# NOGOC, Reticulon in Homo sapiens [A6XGP7]

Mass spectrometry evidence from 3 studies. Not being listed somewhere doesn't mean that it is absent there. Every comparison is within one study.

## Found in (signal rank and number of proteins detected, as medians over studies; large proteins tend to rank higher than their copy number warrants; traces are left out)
- breast [rank 1500 of 7300 (1 study)]
- craniopharyngioma [rank 2000 of 5300 (1 study)]
- U-87 MG cells [rank 4000 of 7400 (1 study)]
- PC-3 cells [rank 4400 of 7500 (1 study)]
- A549 cells [rank 4800 of 8200 (1 study)]
- GAMG cells [rank 4700 of 7400 (1 study)]
- RKO cells [rank 5200 of 7400 (1 study)]
- HaCaT cells [rank 5500 of 8400 (1 study)]

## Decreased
- surgically resected breast tissue from patients with triple-negative breast cancer; triple-negative breast tumor vs matched adjacent non-tumor tissue: 5.3-fold (n=9)